## CL 16:1_16:1_16:1_18:1

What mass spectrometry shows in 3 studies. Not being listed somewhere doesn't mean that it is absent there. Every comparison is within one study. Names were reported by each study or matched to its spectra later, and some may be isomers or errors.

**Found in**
A549 cells (Homo sapiens)	1 study
A549 cells (Homo sapiens with Rickettsia parkeri)	1 study
PANC-1 cells (Homo sapiens)	1 study
MIA PaCa-2 cells (Homo sapiens)	1 study
optic tectum (Xenopus laevis)	1 study

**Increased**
human Panc1 pancreatic ductal adenocarcinoma cells | gemcitabine-resistant vs control | 4.7× (n=3)

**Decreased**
human MiaPaCa2 pancreatic cancer cells | gemcitabine-resistant vs control | 2.4× (n=3)